Saccharomyces cerevisiae YAT1 (Putative mitochondrial carnitine O-acetyltransferase)

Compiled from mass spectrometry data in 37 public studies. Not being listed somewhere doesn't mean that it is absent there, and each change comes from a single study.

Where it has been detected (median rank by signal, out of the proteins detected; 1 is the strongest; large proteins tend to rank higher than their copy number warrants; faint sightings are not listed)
meiotic cells  #110 of 2600 (1 study)
cultured cells  #610 of 3000 (26 studies, middle half 440 to 1600)
colonies  #920 of 2500 (1 study)

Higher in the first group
Saccharomyces cerevisiae cells | stationary phase vs logarithmic phase, both in YPD medium | quantified only in YPD stationary (n=2)
glucose-limited chemostat cultures of Saccharomyces cerevisiae CEN.PK113-7D | two-compartment scale-down system with glucose gradients vs single well-mixed chemostat | 1.9x (n=18)
Saccharomyces cerevisiae anchor-away strain cells | Hsf1 depletion with Msn2/Msn4 deletion vs control strain, at 37 °C for 30 min | 2.8x (n=3)
diploid SK1 budding yeast cells | 5 h vs 0 h in sporulation medium | 1.5x (n=3)
diploid SK1 budding yeast cells | 10 h vs 0 h in sporulation medium | 1.5x (n=3)
Saccharomyces cerevisiae cells | ethanol vs glucose as carbon source, wild type | quantified only in WT ethanol (n=4)
whole cells of Saccharomyces cerevisiae strain BY4741 | oleate vs glucose as carbon source | 180x (n=4)
haploid Saccharomyces cerevisiae cells grown in SCD medium | glucose starvation in SC medium for 20 h vs exponential growth in glucose medium | 4.1x (n=4)
haploid Saccharomyces cerevisiae cells grown in SCD medium | prior heat shock vs no heat shock, 1 h glucose starvation | 1.9x (n=4)
haploid Saccharomyces cerevisiae cells grown in SCD medium | prior heat shock vs no heat shock, 1 h glucose starvation with antimycin A | 1.6x (n=4)

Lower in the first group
Saccharomyces cerevisiae chemostat cultures at dilution rate 0.2 per hour | nitrogen limitation (C/N 30) vs carbon limitation | 9.6x (n=2)
Saccharomyces cerevisiae chemostat cultures at dilution rate 0.2 per hour | nitrogen limitation (C/N 50) vs carbon limitation | 9.9x (n=2)
Saccharomyces cerevisiae chemostat cultures at dilution rate 0.2 per hour | nitrogen limitation (C/N 115) vs carbon limitation | 8x (n=2)
Saccharomyces cerevisiae cells | 2 h recovery vs YPE growth, wild type | 1.9x (n=3)
Saccharomyces cerevisiae cells grown on synthetic minimal glucose medium for 24 h | PMR1 deletion vs wild type | 1.6x (n=3)
Saccharomyces cerevisiae W303-derived yeast cells | atg13 pho81 double deletion vs wild type, both under nitrogen starvation | quantified only in WT N-starved (n=3)

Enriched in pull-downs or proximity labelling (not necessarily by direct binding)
anti-FLAG pull-downs from Saccharomyces cerevisiae cells | Cdc48-FLAG pull-down vs untagged control, at 48 h of growth | quantified only in Cdc48 48 h (n=4)
anti-HA pull-downs from Saccharomyces cerevisiae cells grown on ethanol | HA-Gid11 pull-down vs untagged control, cells grown on ethanol | 2x (n=4)